Biglycan (BGN) in Sus scrofa

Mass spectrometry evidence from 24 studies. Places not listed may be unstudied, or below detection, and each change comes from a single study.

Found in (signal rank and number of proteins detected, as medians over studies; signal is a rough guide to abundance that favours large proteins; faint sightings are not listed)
- articular cartilage | rank 5 of 520 (1 study)
- artery | rank 26 of 2100 (1 study)
- cartilage | rank 14 of 54 (1 study)
- breast | rank 180 of 2200 (1 study)
- lung | rank 370 of 4200 (2 studies, 120 to 630)
- lung lower lobe | rank 390 of 3200 (1 study)
- heart | rank 340 of 2400 (1 study)
- lung | rank 390 of 2800 (2 studies, 220 to 550)
- anterior pituitary cells | rank 610 of 6400 (1 study)
- right atrium | rank 630 of 5200 (1 study)
- fermented sausage (Sus scrofa with Lactococcus lactis) | rank 410 of 1900 (1 study)
- lung upper lobe | rank 520 of 2900 (1 study)
- longissimus dorsi muscle | rank 760 of 5100 (1 study)
- endometrium | rank 810 of 5100 (1 study)
- left atrium | rank 890 of 5200 (1 study)
- glomerulus | rank 700 of 1400 (1 study)
- skeletal muscle | rank 540 of 780 (1 study)
- pancreas | rank 1600 of 6500 (2 studies, 1200 to 1900)
- liver | rank 1200 of 3700 (2 studies, 750 to 1700)
- kidney | rank 1200 of 3300 (1 study)
- right ventricle | rank 1800 of 5000 (1 study)
- heart left ventricle | rank 1800 of 3500 (1 study)
- skeletal muscle | rank 1800 of 3000 (1 study)
- left ventricle | rank 2300 of 5000 (1 study)

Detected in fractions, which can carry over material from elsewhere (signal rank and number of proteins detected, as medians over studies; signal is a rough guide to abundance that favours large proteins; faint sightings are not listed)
- small intestine, extracellular matrix | rank 22 of 700 (1 study)
- breast, decellularized extracellular matrix | rank 37 of 1300 (1 study)
- stomach, extracellular matrix | rank 26 of 560 (1 study)
- artery, decellularized extracellular matrix | rank 55 of 2400 (1 study)
- small intestine, decellularized extracellular matrix | rank 28 of 320 (1 study)
- stomach, decellularized extracellular matrix | rank 31 of 310 (1 study)

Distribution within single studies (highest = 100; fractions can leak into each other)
- right atrium 100, left atrium 67, right ventricle 23, left ventricle 10

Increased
- Duchenne muscular dystrophy model (DMD exon 52 deletion) vs wild type [skeletal muscle (tibialis cranialis) of 3.5-month-old pigs]: 3.8x (n=3)

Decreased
- 6 months vs 0 months old, small-body Lijiang pigs [longissimus dorsi muscle of small-body Lijiang pigs]: 2.6x (n=3)

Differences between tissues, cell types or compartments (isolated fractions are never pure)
- left atrium vs left ventricle [heart tissue biopsies of pigs]: 6.2x higher (n=3)
- right atrium vs right ventricle [heart tissue biopsies of pigs]: 4.4x higher (n=3)